Fbp2 (Fructose-1,6-bisphosphatase isozyme 2) in Rattus norvegicus

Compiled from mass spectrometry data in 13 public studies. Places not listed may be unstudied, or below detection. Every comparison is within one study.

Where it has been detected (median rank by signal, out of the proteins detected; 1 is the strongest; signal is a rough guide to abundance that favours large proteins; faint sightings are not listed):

skeletal muscle: no. 300 of 2600 (2 studies, 190 to 400)
gastrocnemius muscle: no. 180 of 400 (1 study)
plantaris muscle: no. 360 of 1100 (1 study)
tibialis anterior muscle: no. 400 of 640 (1 study)
submandibular gland: no. 1100 of 4700 (1 study)
muscle: no. 630 of 1400 (1 study)
cerebrospinal fluid: no. 630 of 990 (1 study)
colon: no. 980 of 1800 (1 study)
lung: no. 3400 of 7600 (2 studies, 3100 to 3800)
right ventricle: no. 3400 of 5300 (1 study)
kidney: no. 4400 of 7600 (2 studies, 3300 to 5500)

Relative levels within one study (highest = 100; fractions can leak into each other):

skeletal muscle 100
skeletal muscle 100, lung 6, testis 3, kidney 2

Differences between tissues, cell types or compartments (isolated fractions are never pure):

Rattus norvegicus | skeletal muscle vs liver, both fresh frozen | quantified only in muscle frozen (n=4)
Rattus norvegicus | leg muscle vs kidney | 62x higher (n=4)